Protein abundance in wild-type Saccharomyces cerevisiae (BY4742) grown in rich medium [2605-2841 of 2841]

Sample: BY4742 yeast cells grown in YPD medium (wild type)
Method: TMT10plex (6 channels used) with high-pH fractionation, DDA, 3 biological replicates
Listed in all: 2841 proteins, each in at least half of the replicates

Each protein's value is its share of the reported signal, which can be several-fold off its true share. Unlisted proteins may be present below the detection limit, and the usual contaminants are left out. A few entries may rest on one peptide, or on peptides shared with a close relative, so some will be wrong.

| rank | gene name | protein id | description | abundance (ppm) |
| --- | --- | --- | --- | --- |
| 2605 | SSO1 | P32867 | Protein SSO1 | 6 |
| 2606 | RAD10 | P06838 | DNA repair protein RAD10 | 5.9 |
| 2607 | MDV1 | P47025 | Mitochondrial division protein 1 | 5.9 |
| 2608 | MED6 | P38782 | Mediator of RNA polymerase II transcription subunit 6 | 5.9 |
| 2609 | CAT5 | P41735 | 5-demethoxyubiquinone hydroxylase, mitochondrial | 5.8 |
| 2610 | RIM20 | Q12033 | pH-response regulator protein palA/RIM20 | 5.8 |
| 2611 | TAF10 | Q12030 | SAGA complex/transcription factor TFIID complex subunit TAF10 | 5.8 |
| 2612 | TAH1 | P25638 | TPR repeat-containing protein associated with Hsp90 | 5.7 |
| 2613 | PHB1 | P40961 | Prohibitin-1 | 5.7 |
| 2614 | PSF1 | Q12488 | DNA replication complex GINS protein PSF1 | 5.7 |
| 2615 | TLG1 | Q03322 | t-SNARE affecting a late Golgi compartment protein 1 | 5.7 |
| 2616 | HRQ1 | Q05549 | ATP-dependent helicase HRQ1 | 5.7 |
| 2617 | CBF2 | P32504 | Centromere DNA-binding protein complex CBF3 subunit A | 5.7 |
| 2618 | CEM1 | P39525 | 3-oxoacyl-[acyl-carrier-protein] synthase homolog | 5.7 |
| 2619 | CWC27 | Q02770 | Peptidyl-prolyl isomerase CWC27 | 5.7 |
| 2620 | NSG2 | P53898 | Protein NSG2 | 5.7 |
| 2621 | MED7 | Q08278 | Mediator of RNA polymerase II transcription subunit 7 | 5.6 |
| 2622 | RSM22 | P36056 | Ribosome assembly protein RSM22, mitochondrial | 5.6 |
| 2623 | RAD5 | P32849 | DNA repair protein RAD5 | 5.6 |
| 2624 | MSB3 | P48566 | GTPase-activating protein GYP3 | 5.5 |
| 2625 | ASG1 | P40467 | Activator of stress genes 1 | 5.5 |
| 2626 | SNL1 | P40548 | HSP70 co-chaperone SNL1 | 5.5 |
| 2627 | MRP17 | P28778 | Small ribosomal subunit protein bS6m | 5.4 |
| 2628 | FMP16 | Q12497 | Protein FMP16, mitochondrial | 5.4 |
| 2629 | POM33 | Q12164 | Pore membrane protein of 33 kDa | 5.3 |
| 2630 | STB3 | Q12427 | Protein STB3 | 5.3 |
| 2631 | YMR265C | Q03508 | Uncharacterized protein YMR265C | 5.3 |
| 2632 | MTR2 | P34232 | mRNA transport regulator MTR2 | 5.3 |
| 2633 | OPY2 | Q06810 | Protein OPY2 | 5.3 |
| 2634 | GIP4 | P39732 | GLC7-interacting protein 4 | 5.2 |
| 2635 | BOS1 | P25385 | Protein transport protein BOS1 | 5.2 |
| 2636 | GIM4 | P40005 | Prefoldin subunit 2 | 5.2 |
| 2637 | IRA2 | P19158 | Inhibitory regulator protein IRA2 | 5.1 |
| 2638 | UBR2 | Q07963 | E3 ubiquitin-protein ligase UBR2 | 5.1 |
| 2639 | SSL2 | Q00578 | General transcription and DNA repair factor IIH helicase/translocase subunit XPB/SSL2 | 5.1 |
| 2640 | SAS4 | Q04003 | Something about silencing protein 4 | 5.1 |
| 2641 | MID2 | P36027 | Cell wall integrity sensor MID2 | 5 |
| 2642 | MRP35 | P53921 | Large ribosomal subunit protein bL35m | 5 |
| 2643 | MKS1 | P34072 | Negative regulator of RAS-cAMP pathway | 5 |
| 2644 | RGR1 | P19263 | Mediator of RNA polymerase II transcription subunit 14 | 5 |
| 2645 | HAP5 | Q02516 | Transcriptional activator HAP5 | 4.9 |
| 2646 | BOI1 | P38041 | BEM1-interacting protein 1 | 4.9 |
| 2647 | VCX1 | Q99385 | Vacuolar calcium ion transporter | 4.8 |
| 2648 | SKN7 | P38889 | Transcription factor SKN7 | 4.8 |
| 2649 | KIN2 | P13186 | Serine/threonine-protein kinase KIN2 | 4.8 |
| 2650 | YKL107W | P34251 | Uncharacterized oxidoreductase YKL107W | 4.7 |
| 2651 | RSC58 | Q07979 | Chromatin structure-remodeling complex protein RSC58 | 4.7 |
| 2652 | MED4 | Q12343 | Mediator of RNA polymerase II transcription subunit 4 | 4.7 |
| 2653 | SAM35 | P14693 | Sorting assembly machinery 35 kDa subunit | 4.7 |
| 2654 | YMR262W | P38430 | Uncharacterized deoxyribonuclease YMR262W | 4.7 |
| 2655 | TOS7 | Q08157 | Uncharacterized membrane protein TOS7 | 4.7 |
| 2656 | PRP39 | P39682 | Pre-mRNA-processing factor 39 | 4.6 |
| 2657 | PTH1 | P38876 | Peptidyl-tRNA hydrolase | 4.6 |
| 2658 | RIC1 | P40395 | Guanine nucleotide exchange factor subunit RIC1 | 4.6 |
| 2659 | VAM3 | Q12241 | Syntaxin VAM3 | 4.5 |
| 2660 | ERG29 | P40207 | Ergosterol biosynthesis protein 29 | 4.5 |
| 2661 | SRY1 | P36007 | L-threo-3-hydroxyaspartate ammonia-lyase | 4.5 |
| 2662 | NPC2 | Q12408 | Phosphatidylglycerol/phosphatidylinositol transfer protein | 4.5 |
| 2663 | PUF3 | Q07807 | mRNA-binding protein PUF3 | 4.4 |
| 2664 | POP8 | P38208 | Ribonucleases P/MRP protein subunit POP8 | 4.4 |
| 2665 | SRX1 | P36077 | Sulfiredoxin | 4.4 |
| 2666 | YKL065W-A | Q2V2P2 | Uncharacterized protein YKL065W-A | 4.3 |
| 2667 | YLR271W | Q06152 | Uncharacterized protein YLR271W | 4.3 |
| 2668 | MIC60 | P36112 | MICOS complex subunit MIC60 | 4.3 |
| 2669 | RAD1 | P06777 | DNA repair protein RAD1 | 4.3 |
| 2670 | COQ8 | P27697 | Atypical kinase COQ8, mitochondrial | 4.3 |
| 2671 | COQ1 | P18900 | Hexaprenyl pyrophosphate synthase, mitochondrial | 4.3 |
| 2672 | FKH1 | P40466 | Fork head protein homolog 1 | 4.3 |
| 2673 | MZM1 | Q03429 | Mitochondrial zinc maintenance protein 1, mitochondrial | 4.2 |
| 2674 | YHR049C-A | O13533 | Putative uncharacterized protein YHR049C-A | 4.2 |
| 2675 | ARK1 | P53974 | Actin-regulating kinase 1 | 4.2 |
| 2676 | ROM2 | P51862 | RHO1 GDP-GTP exchange protein 2 | 4.1 |
| 2677 | SHO1 | P40073 | High osmolarity signaling protein SHO1 | 4 |
| 2678 | OSH6 | Q02201 | Oxysterol-binding protein homolog 6 | 4 |
| 2679 | PIS1 | P06197 | CDP-diacylglycerol--inositol 3-phosphatidyltransferase | 4 |
| 2680 | NUT2 | Q06213 | Mediator of RNA polymerase II transcription subunit 10 | 4 |
| 2681 | ISW2 | Q08773 | ISWI chromatin-remodeling complex ATPase ISW2 | 4 |
| 2682 | BUL2 | Q03758 | Ubiquitin ligase-binding protein BUL2 | 3.9 |
| 2683 | JAC1 | P53193 | J-type co-chaperone JAC1, mitochondrial | 3.8 |
| 2684 | NRP1 | P32770 | Putative RNA-binding protein involved in heterochromatin assembly | 3.8 |
| 2685 | SMC4 | Q12267 | Structural maintenance of chromosomes protein 4 | 3.8 |
| 2686 | FUN26 | P31381 | Nucleoside transporter FUN26 | 3.8 |
| 2687 | LYP1 | P32487 | Lysine-specific permease | 3.8 |
| 2688 | RCF2 | P53721 | Respiratory supercomplex factor 2, mitochondrial | 3.8 |
| 2689 | IMA1 | P53051 | Oligo-1,6-glucosidase IMA1 | 3.8 |
| 2690 | ULA1 | Q12059 | NEDD8-activating enzyme E1 regulatory subunit | 3.8 |
| 2691 | ERV46 | P39727 | ER-derived vesicles protein ERV46 | 3.8 |
| 2692 | NGR1 | P32831 | Negative growth regulatory protein NGR1 | 3.8 |
| 2693 | UBC6 | P33296 | Ubiquitin-conjugating enzyme E2 6 | 3.8 |
| 2694 | CTF8 | P38877 | Chromosome transmission fidelity protein 8 | 3.7 |
| 2695 | TOR2 | P32600 | Serine/threonine-protein kinase TOR2 | 3.7 |
| 2696 | PFK26 | P40433 | 6-phosphofructo-2-kinase 1 | 3.7 |
| 2697 | ERV41 | Q04651 | ER-derived vesicles protein ERV41 | 3.6 |
| 2698 | TLG2 | Q08144 | t-SNARE affecting a late Golgi compartment protein 2 | 3.6 |
| 2699 | DFG5 | Q05031 | Mannan endo-1,6-alpha-mannosidase DFG5 | 3.6 |
| 2700 | CUS1 | Q02554 | Cold sensitive U2 snRNA suppressor 1 | 3.6 |
| 2701 | POP2 | P39008 | Poly(A) ribonuclease POP2 | 3.6 |
| 2702 | MNL2 | Q12205 | Putative endoplasmic reticulum mannosidase MNL2 | 3.6 |
| 2703 | AIM32 | Q04689 | Altered inheritance of mitochondria protein 32 | 3.5 |
| 2704 | IVY1 | Q04934 | Protein IVY1 | 3.5 |
| 2705 | TPO1 | Q07824 | Polyamine transporter 1 | 3.5 |
| 2706 | QDR2 | P40474 | Quinidine resistance protein 2 | 3.5 |
| 2707 | HLJ1 | P48353 | Protein HLJ1 | 3.5 |
| 2708 | HYM1 | P32464 | Protein HYM1 | 3.5 |
| 2709 | TEA1 | P47988 | TY1 enhancer activator | 3.4 |
| 2710 | HAP1 | P0CE41 | Heme-responsive zinc finger transcription factor HAP1 | 3.4 |
| 2711 | HXT4 | P32467 | Low-affinity glucose transporter HXT4 | 3.4 |
| 2712 | YIP1 | P53039 | Protein transport protein YIP1 | 3.3 |
| 2713 | CRC1 | Q12289 | Mitochondrial carnitine carrier | 3.3 |
| 2714 | TIM54 | P47045 | Mitochondrial import inner membrane translocase subunit TIM54 | 3.3 |
| 2715 | TRS85 | P46944 | Trafficking protein particle complex III-specific subunit 85 | 3.2 |
| 2716 | LGE1 | Q02796 | Transcriptional regulatory protein LGE1 | 3.2 |
| 2717 | PMA2 | P19657 | Plasma membrane ATPase 2 | 3.2 |
| 2718 | EAF7 | P53911 | Chromatin modification-related protein EAF7 | 3.1 |
| 2719 | HEH2 | Q03281 | Inner nuclear membrane protein HEH2 | 3.1 |
| 2720 | PUS6 | P53294 | tRNA pseudouridine(31) synthase | 3.1 |
| 2721 | IRC20 | Q06554 | Uncharacterized ATP-dependent helicase IRC20 | 3.1 |
| 2722 | ALE1 | Q08548 | Lysophospholipid acyltransferase | 3 |
| 2723 | BOL3 | P39724 | BolA-like protein 3 | 3 |
| 2724 | WSC2 | P53832 | Cell wall integrity and stress response component 2 | 3 |
| 2725 | STE50 | P25344 | Protein STE50 | 3 |
| 2726 | HSH155 | P49955 | U2 snRNP component HSH155 | 2.9 |
| 2727 | WAR1 | Q03631 | Weak acid resistance protein 1 | 2.9 |
| 2728 | TFB2 | Q02939 | General transcription and DNA repair factor IIH subunit TFB2 | 2.9 |
| 2729 | DOC1 | P53068 | Anaphase-promoting complex subunit DOC1 | 2.9 |
| 2730 | PRM8 | P53174 | Pheromone-regulated membrane protein 8 | 2.9 |
| 2731 | PCF11 | P39081 | Protein PCF11 | 2.8 |
| 2732 | DID2 | P69771 | Vacuolar protein-sorting-associated protein 46 | 2.8 |
| 2733 | DID4 | P36108 | DOA4-independent degradation protein 4 | 2.7 |
| 2734 | PRP3 | Q03338 | U4/U6 small nuclear ribonucleoprotein PRP3 | 2.7 |
| 2735 | SPT3 | P06844 | SAGA complex subunit SPT3 | 2.7 |
| 2736 | VMA16 | P23968 | V-type proton ATPase subunit c'' | 2.7 |
| 2737 | RAD52 | P06778 | DNA repair and recombination protein RAD52 | 2.7 |
| 2738 | SNN1 | P48232 | Biogenesis of lysosome-related organelles complex 1 subunit SNN1 | 2.7 |
| 2739 | MRM1 | P25270 | rRNA methyltransferase 1, mitochondrial | 2.7 |
| 2740 | CRG1 | P38892 | Probable S-adenosylmethionine-dependent methyltransferase CRG1 | 2.6 |
| 2741 | GIP3 | Q03016 | GLC7-interacting protein 3 | 2.6 |
| 2742 | ADP1 | P25371 | Probable ATP-dependent permease | 2.6 |
| 2743 | PAL1 | Q05518 | Protein PAL1 | 2.6 |
| 2744 | GDE1 | Q02979 | Glycerophosphocholine phosphodiesterase GDE1 | 2.6 |
| 2745 | TSC11 | P40061 | Target of rapamycin complex 2 subunit TSC11 | 2.6 |
| 2746 | SUA5 | P32579 | Threonylcarbamoyl-AMP synthase | 2.5 |
| 2747 | YOS1 | Q3E834 | Protein transport protein YOS1 | 2.5 |
| 2748 | PKH1 | Q03407 | Serine/threonine-protein kinase PKH1 | 2.5 |
| 2749 | YPR022C | Q12139 | Zinc finger protein YPR022C | 2.5 |
| 2750 | YND1 | P40009 | Golgi apyrase | 2.4 |
| 2751 | HAL5 | P38970 | Serine/threonine-protein kinase HAL5 | 2.4 |
| 2752 | YNL109W | P53928 | Putative uncharacterized membrane protein YNL109W | 2.4 |
| 2753 | SLF1 | Q12034 | Protein SLF1 | 2.3 |
| 2754 | LEM3 | P42838 | Phospholipid-transporting ATPase accessory subunit LEM3 | 2.3 |
| 2755 | BEM4 | P39011 | GTPase-GDP dissociation stimulator BEM4 | 2.3 |
| 2756 | FET4 | P40988 | Low-affinity Fe(2+) transport protein | 2.3 |
| 2757 | PEX5 | P35056 | Peroxisomal targeting signal receptor | 2.3 |
| 2758 | HOS4 | P40480 | Protein HOS4 | 2.2 |
| 2759 | MRH4 | P53166 | ATP-dependent RNA helicase MRH4, mitochondrial | 2.2 |
| 2760 | PEX7 | P39108 | Peroxisomal targeting signal 2 receptor | 2.2 |
| 2761 | YLR407W | Q06070 | Uncharacterized protein YLR407W | 2.2 |
| 2762 | MEF2 | P39677 | Ribosome-releasing factor 2, mitochondrial | 2.2 |
| 2763 | MIT1 | P40002 | Transcriptional regulator MIT1 | 2.2 |
| 2764 | PDE1 | P22434 | 3',5'-cyclic-nucleotide phosphodiesterase 1 | 2.2 |
| 2765 | DNF2 | Q12675 | Phospholipid-transporting ATPase DNF2 | 2.2 |
| 2766 | FIS1 | P40515 | Mitochondrial fission 1 protein | 2.1 |
| 2767 | LRO1 | P40345 | Phospholipid:diacylglycerol acyltransferase | 2.1 |
| 2768 | MST1 | P07236 | Threonine--tRNA ligase, mitochondrial | 2 |
| 2769 | SKY1 | Q03656 | Serine/threonine-protein kinase SKY1 | 2 |
| 2770 | ECM30 | Q06673 | Protein ECM30 | 2 |
| 2771 | FET3 | P38993 | Iron transport multicopper oxidase FET3 | 2 |
| 2772 | YIL055C | P40523 | Uncharacterized protein YIL055C | 2 |
| 2773 | YCR045W-A | Q8TGQ2 | Putative uncharacterized protein YCR045W-A | 1.9 |
| 2774 | ALY2 | P47029 | Arrestin-related trafficking adapter 3 | 1.9 |
| 2775 | PRP22 | P24384 | Pre-mRNA-splicing factor ATP-dependent RNA helicase PRP22 | 1.9 |
| 2776 | HFI1 | Q12060 | SAGA complex subunit HFI1 | 1.9 |
| 2777 | ATG33 | Q06485 | Autophagy-related protein 33 | 1.9 |
| 2778 | GET1 | P53192 | Golgi to ER traffic protein 1 | 1.9 |
| 2779 | YJL049W | P47048 | Uncharacterized protein YJL049W | 1.8 |
| 2780 | LPX1 | Q12405 | Peroxisomal membrane protein LPX1 | 1.8 |
| 2781 | NEO1 | P40527 | Phospholipid-transporting ATPase NEO1 | 1.8 |
| 2782 | SNC2 | P33328 | Synaptobrevin homolog 2 | 1.7 |
| 2783 | NAM8 | Q00539 | Protein NAM8 | 1.7 |
| 2784 | RAX1 | Q08760 | Bud site selection protein RAX1 | 1.7 |
| 2785 | CDC24 | P11433 | Cell division control protein 24 | 1.6 |
| 2786 | ECM21 | P38167 | Protein ECM21 | 1.6 |
| 2787 | UIP4 | Q08926 | ULP1-interacting protein 4 | 1.5 |
| 2788 | DHR2 | P36009 | Probable ATP-dependent RNA helicase DHR2 | 1.5 |
| 2789 | UBC8 | P28263 | Ubiquitin-conjugating enzyme E2-24 kDa | 1.5 |
| 2790 | VSB1 | P53273 | Vacuolar basic amino acid transporter VSB1 | 1.5 |
| 2791 | VPS13 | Q07878 | Intermembrane lipid transfer protein VPS13 | 1.4 |
| 2792 | RCY1 | P39531 | Recyclin-1 | 1.4 |
| 2793 | ESA1 | Q08649 | Histone acetyltransferase ESA1 | 1.4 |
| 2794 | FAR11 | P53917 | Factor arrest protein 11 | 1.4 |
| 2795 | VID22 | Q05934 | Vacuolar import and degradation protein 22 | 1.4 |
| 2796 | MED2 | Q12124 | Mediator of RNA polymerase II transcription subunit 2 | 1.3 |
| 2797 | YJU2 | P28320 | Splicing factor YJU2 | 1.3 |
| 2798 | MPE1 | P35728 | Protein MPE1 | 1.3 |
| 2799 | VPS41 | P38959 | Vacuolar protein sorting-associated protein 41 | 1.3 |
| 2800 | CLA4 | P48562 | Serine/threonine-protein kinase CLA4 | 1.2 |
| 2801 | LUC7 | Q07508 | Protein LUC7 | 1.2 |
| 2802 | SAP4 | P53036 | SIT4-associating protein SAP4 | 1.2 |
| 2803 | PFD1 | P46988 | Prefoldin subunit 1 | 1.2 |
| 2804 | COG1 | P53079 | Conserved oligomeric Golgi complex subunit 1 | 1.2 |
| 2805 | RCN2 | Q12044 | Regulator of calcineurin 2 | 1.1 |
| 2806 | APM3 | P38153 | AP-3 complex subunit mu | 1.1 |
| 2807 | PMT1 | P33775 | Dolichyl-phosphate-mannose--protein mannosyltransferase 1 | 1.1 |
| 2808 | SAP1 | P39955 | Protein SAP1 | 1.1 |
| 2809 | TRS23 | Q03784 | Trafficking protein particle complex subunit 23 | 1 |
| 2810 | CAK1 | P43568 | Serine/threonine-protein kinase CAK1 | 1 |
| 2811 | MGS1 | P40151 | DNA-dependent ATPase MGS1 | 0.98 |
| 2812 | YPL247C | Q12523 | WD repeat-containing protein YPL247C | 0.96 |
| 2813 | SRO7 | Q12038 | Lethal(2) giant larvae protein homolog SRO7 | 0.96 |
| 2814 | PFS2 | P42841 | Polyadenylation factor subunit 2 | 0.96 |
| 2815 | PSK1 | P31374 | Serine/threonine-protein kinase PSK1 | 0.88 |
| 2816 | AVO1 | Q08236 | Target of rapamycin complex 2 subunit AVO1 | 0.86 |
| 2817 | CSE4 | P36012 | Histone H3-like centromeric protein CSE4 | 0.85 |
| 2818 | OKP1 | P53298 | Inner kinetochore subunit OKP1 | 0.81 |
| 2819 | RSC30 | P38781 | Chromatin structure-remodeling complex protein RSC30 | 0.81 |
| 2820 | SIP1 | P32578 | SNF1 protein kinase subunit beta-1 | 0.76 |
| 2821 | ART10 | P18634 | Arrestin-related trafficking adapter 10 | 0.73 |
| 2822 | RNA15 | P25299 | mRNA 3'-end-processing protein RNA15 | 0.67 |
| 2823 | ALR1 | Q08269 | Magnesium transporter ALR1 | 0.64 |
| 2824 | EBS1 | Q03466 | Nonsense-mediated mRNA decay factor EBS1 | 0.63 |
| 2825 | RPH1 | P39956 | DNA damage-responsive transcriptional repressor RPH1 | 0.63 |
| 2826 | RMD5 | Q12508 | E3 ubiquitin-protein ligase RMD5 | 0.57 |
| 2827 | SPP41 | P38904 | Protein SPP41 | 0.55 |
| 2828 | MRF1 | P30775 | Peptide chain release factor 1, mitochondrial | 0.53 |
| 2829 | VHS3 | Q08438 | Phosphopantothenoylcysteine decarboxylase subunit VHS3 | 0.53 |
| 2830 | CUE1 | P38428 | Coupling of ubiquitin conjugation to ER degradation protein 1 | 0.52 |
| 2831 | ERR1 | P0CX10 | Enolase-related protein 1 | 0.5 |
| 2832 | RRI1 | Q12468 | COP9 signalosome complex subunit 5 | 0.5 |
| 2833 | YNL194C | P40169 | Uncharacterized plasma membrane protein YNL194C | 0.41 |
| 2834 | TOM5 | P80967 | Mitochondrial import receptor subunit TOM5 | 0.41 |
| 2835 | STE12 | P13574 | Protein STE12 | 0.32 |
| 2836 | RCN1 | P36054 | Calcipressin-like protein | 0.32 |
| 2837 | PZF1 | P39933 | Transcription factor IIIA | 0.31 |
| 2838 | YBR197C | P38306 | Uncharacterized protein YBR197C | 0.3 |
| 2839 | MOB1 | P40484 | DBF2 kinase activator protein MOB1 | 0.15 |
| 2840 | INP52 | P50942 | Polyphosphatidylinositol phosphatase INP52 | 0.13 |
| 2841 | TMC1 | Q08422 | AN1-type zinc finger protein TMC1 | 0.096 |